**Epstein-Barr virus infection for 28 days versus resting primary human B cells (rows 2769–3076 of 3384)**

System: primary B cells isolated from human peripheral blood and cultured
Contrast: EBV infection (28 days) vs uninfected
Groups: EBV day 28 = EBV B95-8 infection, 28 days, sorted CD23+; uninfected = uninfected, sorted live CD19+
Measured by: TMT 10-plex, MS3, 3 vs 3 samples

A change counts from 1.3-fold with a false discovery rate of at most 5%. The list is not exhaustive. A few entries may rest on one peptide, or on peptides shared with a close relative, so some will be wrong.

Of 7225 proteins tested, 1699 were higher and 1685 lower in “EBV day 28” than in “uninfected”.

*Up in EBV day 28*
{"gene": "IPO11", "fold change": "1.6×", "replicates agreeing": "3/3"}
{"gene": "TTC1", "fold change": "1.5×", "replicates agreeing": "3/3"}
{"gene": "AFDN", "fold change": "1.5×", "replicates agreeing": "3/3"}
{"gene": "MRI1", "fold change": "1.5×", "replicates agreeing": "3/3"}
{"gene": "TACO1", "fold change": "1.5×", "replicates agreeing": "3/3"}
{"gene": "ATXN2L", "fold change": "1.5×", "replicates agreeing": "3/3"}
{"gene": "TSFM", "fold change": "1.5×", "replicates agreeing": "3/3"}
{"gene": "COPB1", "fold change": "1.5×", "replicates agreeing": "3/3"}
{"gene": "PPP6R3", "fold change": "1.5×", "replicates agreeing": "3/3"}
{"gene": "TRMT5", "fold change": "1.5×", "replicates agreeing": "3/3"}
{"gene": "GPAT4", "fold change": "1.5×", "replicates agreeing": "3/3"}
{"gene": "SEPTIN11", "fold change": "1.5×", "replicates agreeing": "3/3"}
{"gene": "UBL7", "fold change": "1.5×", "replicates agreeing": "3/3"}
{"gene": "RFC2", "fold change": "1.5×", "replicates agreeing": "3/3"}
{"gene": "FKBP3", "fold change": "1.5×", "replicates agreeing": "3/3"}
{"gene": "NUDC", "fold change": "1.5×", "replicates agreeing": "3/3"}
{"gene": "BIN3", "fold change": "1.5×", "replicates agreeing": "3/3"}
{"gene": "IFI35", "fold change": "1.5×", "replicates agreeing": "3/3"}
{"gene": "UBAP2L", "fold change": "1.5×", "replicates agreeing": "3/3"}
{"gene": "STAT2", "fold change": "1.5×", "replicates agreeing": "3/3"}
{"gene": "HSPA2", "fold change": "1.5×", "replicates agreeing": "3/3"}
{"gene": "GOLGA2", "fold change": "1.5×", "replicates agreeing": "3/3"}
{"gene": "B2M", "fold change": "1.5×", "replicates agreeing": "3/3"}
{"gene": "SRP72", "fold change": "1.5×", "replicates agreeing": "3/3"}
{"gene": "SMARCC1", "fold change": "1.5×", "replicates agreeing": "3/3"}
{"gene": "ZHX1", "fold change": "1.5×", "replicates agreeing": "3/3"}
{"gene": "TTI1", "fold change": "1.5×", "replicates agreeing": "3/3"}
{"gene": "CNNM4", "fold change": "1.5×", "replicates agreeing": "3/3"}
{"gene": "EEF2", "fold change": "1.5×", "replicates agreeing": "3/3"}
{"gene": "ATR", "fold change": "1.5×", "replicates agreeing": "3/3"}
{"gene": "ZNHIT6", "fold change": "1.5×", "replicates agreeing": "3/3"}
{"gene": "MRPL21", "fold change": "1.5×", "replicates agreeing": "3/3"}
{"gene": "MRPL50", "fold change": "1.5×", "replicates agreeing": "3/3"}
{"gene": "THADA", "fold change": "1.5×", "replicates agreeing": "3/3"}
{"gene": "CCDC25", "fold change": "1.5×", "replicates agreeing": "3/3"}
{"gene": "JAK3", "fold change": "1.5×", "replicates agreeing": "3/3"}
{"gene": "HSD17B7", "fold change": "1.5×", "replicates agreeing": "3/3"}
{"gene": "METTL15", "fold change": "1.5×", "replicates agreeing": "3/3"}
{"gene": "SCP2", "fold change": "1.5×", "replicates agreeing": "3/3"}
{"gene": "MRPL57", "fold change": "1.5×", "replicates agreeing": "3/3"}
{"gene": "MRPL58", "fold change": "1.5×", "replicates agreeing": "3/3"}
{"gene": "MRPL37", "fold change": "1.5×", "replicates agreeing": "3/3"}
{"gene": "LRSAM1", "fold change": "1.5×", "replicates agreeing": "3/3"}
{"gene": "VARS2", "fold change": "1.5×", "replicates agreeing": "3/3"}
{"gene": "SHMT1", "fold change": "1.5×", "replicates agreeing": "3/3"}
{"gene": "PUS7", "fold change": "1.5×", "replicates agreeing": "3/3"}
{"gene": "PDLIM1", "fold change": "1.5×", "replicates agreeing": "3/3"}
{"gene": "ASCC1", "fold change": "1.5×", "replicates agreeing": "3/3"}
{"gene": "TEX2", "fold change": "1.5×", "replicates agreeing": "3/3"}
{"gene": "USO1", "fold change": "1.5×", "replicates agreeing": "3/3"}
{"gene": "MRPS26", "fold change": "1.5×", "replicates agreeing": "3/3"}
{"gene": "MRPL10", "fold change": "1.5×", "replicates agreeing": "3/3"}
{"gene": "COG3", "fold change": "1.5×", "replicates agreeing": "3/3"}
{"gene": "MRPS2", "fold change": "1.5×", "replicates agreeing": "3/3"}
{"gene": "ASCC3", "fold change": "1.5×", "replicates agreeing": "3/3"}
{"gene": "PDCD5", "fold change": "1.5×", "replicates agreeing": "3/3"}
{"gene": "TUBGCP4", "fold change": "1.5×", "replicates agreeing": "3/3"}
{"gene": "SNUPN", "fold change": "1.5×", "replicates agreeing": "3/3"}
{"gene": "LRRC8D", "fold change": "1.5×", "replicates agreeing": "3/3"}
{"gene": "NOP2", "fold change": "1.5×", "replicates agreeing": "3/3"}
{"gene": "VWA8", "fold change": "1.5×", "replicates agreeing": "3/3"}
{"gene": "EIF2D", "fold change": "1.5×", "replicates agreeing": "3/3"}
{"gene": "MAN1B1", "fold change": "1.5×", "replicates agreeing": "3/3"}
{"gene": "MRPL17", "fold change": "1.5×", "replicates agreeing": "3/3"}
{"gene": "SMG6", "fold change": "1.5×", "replicates agreeing": "3/3"}
{"gene": "PSMD6", "fold change": "1.5×", "replicates agreeing": "3/3"}
{"gene": "COG4", "fold change": "1.5×", "replicates agreeing": "3/3"}
{"gene": "YWHAE", "fold change": "1.5×", "replicates agreeing": "3/3"}
{"gene": "ZFAND1", "fold change": "1.5×", "replicates agreeing": "3/3"}
{"gene": "GART", "fold change": "1.5×", "replicates agreeing": "3/3"}
{"gene": "ACBD6", "fold change": "1.5×", "replicates agreeing": "3/3"}
{"gene": "UNC13D", "fold change": "1.5×", "replicates agreeing": "3/3"}
{"gene": "MSH6", "fold change": "1.5×", "replicates agreeing": "3/3"}
{"gene": "EARS2", "fold change": "1.5×", "replicates agreeing": "3/3"}
{"gene": "ACOT8", "fold change": "1.5×", "replicates agreeing": "3/3"}
{"gene": "MYBBP1A", "fold change": "1.5×", "replicates agreeing": "3/3"}
{"gene": "DNAJB14", "fold change": "1.5×", "replicates agreeing": "3/3"}
{"gene": "GPD2", "fold change": "1.5×", "replicates agreeing": "3/3"}
{"gene": "POLK", "fold change": "1.5×", "replicates agreeing": "3/3"}
{"gene": "MRPS30", "fold change": "1.5×", "replicates agreeing": "3/3"}
{"gene": "EIF2S3", "fold change": "1.5×", "replicates agreeing": "3/3"}
{"gene": "EEF1D", "fold change": "1.5×", "replicates agreeing": "3/3"}
{"gene": "TRMT10C", "fold change": "1.5×", "replicates agreeing": "3/3"}
{"gene": "CDV3", "fold change": "1.5×", "replicates agreeing": "3/3"}
{"gene": "SLC25A6", "fold change": "1.5×", "replicates agreeing": "3/3"}
{"gene": "SAP30", "fold change": "1.5×", "replicates agreeing": "3/3"}
{"gene": "DNAJC7", "fold change": "1.5×", "replicates agreeing": "3/3"}
{"gene": "PARP9", "fold change": "1.5×", "replicates agreeing": "3/3"}
{"gene": "COMMD1", "fold change": "1.5×", "replicates agreeing": "3/3"}
{"gene": "RPL22", "fold change": "1.5×", "replicates agreeing": "3/3"}
{"gene": "GRPEL1", "fold change": "1.5×", "replicates agreeing": "3/3"}
{"gene": "G3BP1", "fold change": "1.5×", "replicates agreeing": "3/3"}
{"gene": "ABCC1", "fold change": "1.5×", "replicates agreeing": "3/3"}
{"gene": "NFAT5", "fold change": "1.5×", "replicates agreeing": "3/3"}
{"gene": "MRPS18A", "fold change": "1.5×", "replicates agreeing": "3/3"}
{"gene": "ZC3H7A", "fold change": "1.5×", "replicates agreeing": "3/3"}
{"gene": "NSD1", "fold change": "1.5×", "replicates agreeing": "3/3"}
{"gene": "SERBP1", "fold change": "1.5×", "replicates agreeing": "3/3"}
{"gene": "ME2", "fold change": "1.5×", "replicates agreeing": "3/3"}
{"gene": "UBR5", "fold change": "1.5×", "replicates agreeing": "3/3"}
{"gene": "RPL11", "fold change": "1.5×", "replicates agreeing": "3/3"}
{"gene": "LETM1", "fold change": "1.5×", "replicates agreeing": "3/3"}
{"gene": "ALG5", "fold change": "1.5×", "replicates agreeing": "3/3"}
{"gene": "NDC1", "fold change": "1.5×", "replicates agreeing": "3/3"}
{"gene": "TOMM34", "fold change": "1.5×", "replicates agreeing": "3/3"}
{"gene": "MRPL24", "fold change": "1.5×", "replicates agreeing": "3/3"}
{"gene": "DNAJC2", "fold change": "1.5×", "replicates agreeing": "3/3"}
{"gene": "ENO3", "fold change": "1.5×", "replicates agreeing": "3/3"}
{"gene": "RPS4X", "fold change": "1.5×", "replicates agreeing": "3/3"}
{"gene": "NKRF", "fold change": "1.5×", "replicates agreeing": "3/3"}
{"gene": "CUSTOS", "fold change": "1.5×", "replicates agreeing": "3/3"}
{"gene": "VPS33B", "fold change": "1.5×", "replicates agreeing": "3/3"}
{"gene": "PRDX4", "fold change": "1.5×", "replicates agreeing": "3/3"}
{"gene": "RPL9", "fold change": "1.5×", "replicates agreeing": "3/3"}
{"gene": "EIF2S2", "fold change": "1.5×", "replicates agreeing": "3/3"}
{"gene": "MLEC", "fold change": "1.5×", "replicates agreeing": "3/3"}
{"gene": "GNL3", "fold change": "1.5×", "replicates agreeing": "3/3"}
{"gene": "MACO1", "fold change": "1.5×", "replicates agreeing": "3/3"}
{"gene": "USP36", "fold change": "1.5×", "replicates agreeing": "3/3"}
{"gene": "HLA-F", "fold change": "1.5×", "replicates agreeing": "3/3"}
{"gene": "COG6", "fold change": "1.5×", "replicates agreeing": "3/3"}
{"gene": "PTCD3", "fold change": "1.5×", "replicates agreeing": "3/3"}
{"gene": "DHX29", "fold change": "1.5×", "replicates agreeing": "3/3"}
{"gene": "TUBG1", "fold change": "1.5×", "replicates agreeing": "3/3"}
{"gene": "IMP4", "fold change": "1.5×", "replicates agreeing": "3/3"}
{"gene": "DDX10", "fold change": "1.5×", "replicates agreeing": "3/3"}
{"gene": "LDB1", "fold change": "1.4×", "replicates agreeing": "3/3"}
{"gene": "SPOUT1", "fold change": "1.4×", "replicates agreeing": "3/3"}
{"gene": "FNBP1", "fold change": "1.4×", "replicates agreeing": "3/3"}
{"gene": "GPATCH4", "fold change": "1.4×", "replicates agreeing": "3/3"}
{"gene": "MRPL22", "fold change": "1.4×", "replicates agreeing": "3/3"}
{"gene": "RPL7", "fold change": "1.4×", "replicates agreeing": "3/3"}
{"gene": "USP15", "fold change": "1.4×", "replicates agreeing": "3/3"}
{"gene": "COPG1", "fold change": "1.4×", "replicates agreeing": "3/3"}
{"gene": "TTC9C", "fold change": "1.4×", "replicates agreeing": "3/3"}
{"gene": "RPL10", "fold change": "1.4×", "replicates agreeing": "3/3"}
{"gene": "EIF2S1", "fold change": "1.4×", "replicates agreeing": "3/3"}
{"gene": "TRIM21", "fold change": "1.4×", "replicates agreeing": "3/3"}
{"gene": "RPS5", "fold change": "1.4×", "replicates agreeing": "3/3"}
{"gene": "EEF1G", "fold change": "1.4×", "replicates agreeing": "3/3"}
{"gene": "DENND4C", "fold change": "1.4×", "replicates agreeing": "3/3"}
{"gene": "VDAC1", "fold change": "1.4×", "replicates agreeing": "3/3"}
{"gene": "FTSJ3", "fold change": "1.4×", "replicates agreeing": "3/3"}
{"gene": "XPO5", "fold change": "1.4×", "replicates agreeing": "3/3"}
{"gene": "MTRF1", "fold change": "1.4×", "replicates agreeing": "3/3"}
{"gene": "RFC5", "fold change": "1.4×", "replicates agreeing": "3/3"}
{"gene": "GALK2", "fold change": "1.4×", "replicates agreeing": "3/3"}
{"gene": "DNM1L", "fold change": "1.4×", "replicates agreeing": "3/3"}
{"gene": "EPRS1", "fold change": "1.4×", "replicates agreeing": "3/3"}
{"gene": "RPS8", "fold change": "1.4×", "replicates agreeing": "3/3"}
{"gene": "RAB1A", "fold change": "1.4×", "replicates agreeing": "3/3"}
{"gene": "KIAA0930", "fold change": "1.4×", "replicates agreeing": "3/3"}
{"gene": "YTHDF2", "fold change": "1.4×", "replicates agreeing": "3/3"}
{"gene": "SEC62", "fold change": "1.4×", "replicates agreeing": "3/3"}

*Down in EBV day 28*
{"gene": "PIK3R1", "fold change": "1.5×", "replicates agreeing": "3/3"}
{"gene": "RPRD2", "fold change": "1.5×", "replicates agreeing": "3/3"}
{"gene": "UQCRB", "fold change": "1.5×", "replicates agreeing": "3/3"}
{"gene": "TBC1D31", "fold change": "1.5×", "replicates agreeing": "3/3"}
{"gene": "SRSF7", "fold change": "1.5×", "replicates agreeing": "3/3"}
{"gene": "CYFIP1", "fold change": "1.5×", "replicates agreeing": "3/3"}
{"gene": "SNX27", "fold change": "1.5×", "replicates agreeing": "3/3"}
{"gene": "EFHD2", "fold change": "1.5×", "replicates agreeing": "3/3"}
{"gene": "NDUFA10", "fold change": "1.5×", "replicates agreeing": "3/3"}
{"gene": "METTL14", "fold change": "1.5×", "replicates agreeing": "3/3"}
{"gene": "DHX15", "fold change": "1.5×", "replicates agreeing": "3/3"}
{"gene": "NFKB2", "fold change": "1.5×", "replicates agreeing": "3/3"}
{"gene": "DDX6", "fold change": "1.5×", "replicates agreeing": "3/3"}
{"gene": "AKT2", "fold change": "1.5×", "replicates agreeing": "3/3"}
{"gene": "AIM2", "fold change": "1.5×", "replicates agreeing": "3/3"}
{"gene": "KDM1B", "fold change": "1.5×", "replicates agreeing": "3/3"}
{"gene": "AP1S2", "fold change": "1.5×", "replicates agreeing": "3/3"}
{"gene": "CFL1", "fold change": "1.5×", "replicates agreeing": "3/3"}
{"gene": "PRKDC", "fold change": "1.5×", "replicates agreeing": "3/3"}
{"gene": "SIRT5", "fold change": "1.5×", "replicates agreeing": "3/3"}
{"gene": "NDUFS7", "fold change": "1.5×", "replicates agreeing": "3/3"}
{"gene": "PPM1B", "fold change": "1.5×", "replicates agreeing": "3/3"}
{"gene": "TRAPPC10", "fold change": "1.5×", "replicates agreeing": "3/3"}
{"gene": "UBE2V1", "fold change": "1.5×", "replicates agreeing": "3/3"}
{"gene": "MED12", "fold change": "1.5×", "replicates agreeing": "3/3"}
{"gene": "POLR2B", "fold change": "1.5×", "replicates agreeing": "3/3"}
{"gene": "WARS2", "fold change": "1.5×", "replicates agreeing": "3/3"}
{"gene": "HNRNPH3", "fold change": "1.5×", "replicates agreeing": "3/3"}
{"gene": "GIT1", "fold change": "1.5×", "replicates agreeing": "3/3"}
{"gene": "COX6C", "fold change": "1.5×", "replicates agreeing": "3/3"}
{"gene": "TAF11", "fold change": "1.5×", "replicates agreeing": "3/3"}
{"gene": "SLU7", "fold change": "1.5×", "replicates agreeing": "3/3"}
{"gene": "GMIP", "fold change": "1.5×", "replicates agreeing": "3/3"}
{"gene": "LRWD1", "fold change": "1.5×", "replicates agreeing": "3/3"}
{"gene": "ABRAXAS2", "fold change": "1.5×", "replicates agreeing": "3/3"}
{"gene": "NIN", "fold change": "1.5×", "replicates agreeing": "3/3"}
{"gene": "DOCK2", "fold change": "1.5×", "replicates agreeing": "3/3"}
{"gene": "PRAG1", "fold change": "1.5×", "replicates agreeing": "3/3"}
{"gene": "DIDO1", "fold change": "1.5×", "replicates agreeing": "3/3"}
{"gene": "HNRNPD", "fold change": "1.5×", "replicates agreeing": "3/3"}
{"gene": "UBR1", "fold change": "1.5×", "replicates agreeing": "3/3"}
{"gene": "SETDB1", "fold change": "1.5×", "replicates agreeing": "3/3"}
{"gene": "TRAPPC8", "fold change": "1.5×", "replicates agreeing": "3/3"}
{"gene": "NDUFB3", "fold change": "1.5×", "replicates agreeing": "3/3"}
{"gene": "RIGI", "fold change": "1.5×", "replicates agreeing": "3/3"}
{"gene": "RHBDF2", "fold change": "1.5×", "replicates agreeing": "3/3"}
{"gene": "PRKACA", "fold change": "1.5×", "replicates agreeing": "3/3"}
{"gene": "XPO7", "fold change": "1.5×", "replicates agreeing": "3/3"}
{"gene": "STK24", "fold change": "1.5×", "replicates agreeing": "3/3"}
{"gene": "PPIL2", "fold change": "1.5×", "replicates agreeing": "3/3"}
{"gene": "DECR1", "fold change": "1.5×", "replicates agreeing": "3/3"}
{"gene": "LSM2", "fold change": "1.5×", "replicates agreeing": "3/3"}
{"gene": "ELF1", "fold change": "1.5×", "replicates agreeing": "3/3"}
{"gene": "QSOX2", "fold change": "1.5×", "replicates agreeing": "3/3"}
{"gene": "FUNDC2", "fold change": "1.5×", "replicates agreeing": "3/3"}
{"gene": "ARMC1", "fold change": "1.5×", "replicates agreeing": "3/3"}
{"gene": "PLRG1", "fold change": "1.5×", "replicates agreeing": "3/3"}
{"gene": "PANK4", "fold change": "1.5×", "replicates agreeing": "3/3"}
{"gene": "NDUFV3", "fold change": "1.5×", "replicates agreeing": "3/3"}
{"gene": "PDCD6", "fold change": "1.5×", "replicates agreeing": "3/3"}
{"gene": "SEH1L", "fold change": "1.5×", "replicates agreeing": "3/3"}
{"gene": "NCOA6", "fold change": "1.5×", "replicates agreeing": "3/3"}
{"gene": "SLAMF6", "fold change": "1.5×", "replicates agreeing": "3/3"}
{"gene": "PPIP5K2", "fold change": "1.5×", "replicates agreeing": "3/3"}
{"gene": "RALB", "fold change": "1.5×", "replicates agreeing": "3/3"}
{"gene": "CETN2", "fold change": "1.5×", "replicates agreeing": "3/3"}
{"gene": "CDC73", "fold change": "1.5×", "replicates agreeing": "3/3"}
{"gene": "BRD4", "fold change": "1.5×", "replicates agreeing": "3/3"}
{"gene": "ANXA11", "fold change": "1.5×", "replicates agreeing": "3/3"}
{"gene": "KMT2D", "fold change": "1.5×", "replicates agreeing": "3/3"}
{"gene": "NDUFS6", "fold change": "1.5×", "replicates agreeing": "3/3"}
{"gene": "ARHGEF2", "fold change": "1.5×", "replicates agreeing": "3/3"}
{"gene": "RBM12", "fold change": "1.5×", "replicates agreeing": "3/3"}
{"gene": "PPP6R1", "fold change": "1.5×", "replicates agreeing": "3/3"}
{"gene": "TSSC4", "fold change": "1.5×", "replicates agreeing": "3/3"}
{"gene": "THAP4", "fold change": "1.5×", "replicates agreeing": "3/3"}
{"gene": "METTL3", "fold change": "1.5×", "replicates agreeing": "3/3"}
{"gene": "PNKP", "fold change": "1.5×", "replicates agreeing": "3/3"}
{"gene": "BABAM2", "fold change": "1.5×", "replicates agreeing": "3/3"}
{"gene": "ZBTB11", "fold change": "1.5×", "replicates agreeing": "3/3"}
{"gene": "ECI2", "fold change": "1.5×", "replicates agreeing": "3/3"}
{"gene": "TBC1D9B", "fold change": "1.5×", "replicates agreeing": "3/3"}
{"gene": "RBM42", "fold change": "1.4×", "replicates agreeing": "3/3"}
{"gene": "MORF4L1", "fold change": "1.4×", "replicates agreeing": "3/3"}
{"gene": "RNASEH2A", "fold change": "1.4×", "replicates agreeing": "3/3"}
{"gene": "PRKD2", "fold change": "1.4×", "replicates agreeing": "3/3"}
{"gene": "FNBP4", "fold change": "1.4×", "replicates agreeing": "3/3"}
{"gene": "LRIF1", "fold change": "1.4×", "replicates agreeing": "3/3"}
{"gene": "SEMA4B", "fold change": "1.4×", "replicates agreeing": "3/3"}
{"gene": "TMEM109", "fold change": "1.4×", "replicates agreeing": "3/3"}
{"gene": "CHAMP1", "fold change": "1.4×", "replicates agreeing": "3/3"}
{"gene": "UQCRFS1P1", "fold change": "1.4×", "replicates agreeing": "3/3"}
{"gene": "TBCB", "fold change": "1.4×", "replicates agreeing": "3/3"}
{"gene": "SEC11A", "fold change": "1.4×", "replicates agreeing": "3/3"}
{"gene": "TIA1", "fold change": "1.4×", "replicates agreeing": "3/3"}
{"gene": "CCAR2", "fold change": "1.4×", "replicates agreeing": "3/3"}
{"gene": "WDR89", "fold change": "1.4×", "replicates agreeing": "3/3"}
{"gene": "IKBKG", "fold change": "1.4×", "replicates agreeing": "3/3"}
{"gene": "C11orf68", "fold change": "1.4×", "replicates agreeing": "3/3"}
{"gene": "CREBBP", "fold change": "1.4×", "replicates agreeing": "3/3"}
{"gene": "PLCL2", "fold change": "1.4×", "replicates agreeing": "3/3"}
{"gene": "ERI3", "fold change": "1.4×", "replicates agreeing": "3/3"}
{"gene": "MOB1B", "fold change": "1.4×", "replicates agreeing": "3/3"}
{"gene": "MFN2", "fold change": "1.4×", "replicates agreeing": "3/3"}
{"gene": "ELMO1", "fold change": "1.4×", "replicates agreeing": "3/3"}
{"gene": "PHIP", "fold change": "1.4×", "replicates agreeing": "3/3"}
{"gene": "CLIC1", "fold change": "1.4×", "replicates agreeing": "3/3"}
{"gene": "SUMO1", "fold change": "1.4×", "replicates agreeing": "3/3"}
{"gene": "FRG1", "fold change": "1.4×", "replicates agreeing": "3/3"}
{"gene": "SHOC2", "fold change": "1.4×", "replicates agreeing": "3/3"}
{"gene": "HLA-DPB1", "fold change": "1.4×", "replicates agreeing": "3/3"}
{"gene": "ESD", "fold change": "1.4×", "replicates agreeing": "3/3"}
{"gene": "CAB39", "fold change": "1.4×", "replicates agreeing": "3/3"}
{"gene": "EXOSC7", "fold change": "1.4×", "replicates agreeing": "3/3"}
{"gene": "POLG", "fold change": "1.4×", "replicates agreeing": "3/3"}
{"gene": "ERCC5", "fold change": "1.4×", "replicates agreeing": "3/3"}
{"gene": "KCTD18", "fold change": "1.4×", "replicates agreeing": "3/3"}
{"gene": "MMTAG2", "fold change": "1.4×", "replicates agreeing": "3/3"}
{"gene": "PAN3", "fold change": "1.4×", "replicates agreeing": "3/3"}
{"gene": "YLPM1", "fold change": "1.4×", "replicates agreeing": "3/3"}
{"gene": "NCF1", "fold change": "1.4×", "replicates agreeing": "3/3"}
{"gene": "RABGAP1", "fold change": "1.4×", "replicates agreeing": "3/3"}
{"gene": "APAF1", "fold change": "1.4×", "replicates agreeing": "3/3"}
{"gene": "FLII", "fold change": "1.4×", "replicates agreeing": "3/3"}
{"gene": "SRSF10", "fold change": "1.4×", "replicates agreeing": "3/3"}
{"gene": "MORC2", "fold change": "1.4×", "replicates agreeing": "3/3"}
{"gene": "EXOC3", "fold change": "1.4×", "replicates agreeing": "3/3"}
{"gene": "RBMX", "fold change": "1.4×", "replicates agreeing": "3/3"}
{"gene": "RAD23A", "fold change": "1.4×", "replicates agreeing": "3/3"}
{"gene": "NEK9", "fold change": "1.4×", "replicates agreeing": "3/3"}
{"gene": "EFL1", "fold change": "1.4×", "replicates agreeing": "3/3"}
{"gene": "THRAP3", "fold change": "1.4×", "replicates agreeing": "3/3"}
{"gene": "TUFM", "fold change": "1.4×", "replicates agreeing": "3/3"}
{"gene": "UFC1", "fold change": "1.4×", "replicates agreeing": "3/3"}
{"gene": "AFTPH", "fold change": "1.4×", "replicates agreeing": "3/3"}
{"gene": "CCDC22", "fold change": "1.4×", "replicates agreeing": "3/3"}
{"gene": "ZNF148", "fold change": "1.4×", "replicates agreeing": "3/3"}
{"gene": "EXOC4", "fold change": "1.4×", "replicates agreeing": "3/3"}
{"gene": "DENND1C", "fold change": "1.4×", "replicates agreeing": "3/3"}
{"gene": "ZNF460", "fold change": "1.4×", "replicates agreeing": "3/3"}
{"gene": "PPIA", "fold change": "1.4×", "replicates agreeing": "3/3"}
{"gene": "PREP", "fold change": "1.4×", "replicates agreeing": "3/3"}
{"gene": "DDX39B", "fold change": "1.4×", "replicates agreeing": "3/3"}
{"gene": "ZNF451", "fold change": "1.4×", "replicates agreeing": "3/3"}
{"gene": "DDRGK1", "fold change": "1.4×", "replicates agreeing": "3/3"}
{"gene": "MARF1", "fold change": "1.4×", "replicates agreeing": "3/3"}
{"gene": "SART1", "fold change": "1.4×", "replicates agreeing": "3/3"}
{"gene": "SNIP1", "fold change": "1.4×", "replicates agreeing": "3/3"}
{"gene": "CRKL", "fold change": "1.4×", "replicates agreeing": "3/3"}
{"gene": "PPP1R8", "fold change": "1.4×", "replicates agreeing": "3/3"}
{"gene": "TIMM10", "fold change": "1.4×", "replicates agreeing": "3/3"}
{"gene": "METTL16", "fold change": "1.4×", "replicates agreeing": "3/3"}
{"gene": "CBX3", "fold change": "1.4×", "replicates agreeing": "3/3"}
{"gene": "ACOT1", "fold change": "1.4×", "replicates agreeing": "3/3"}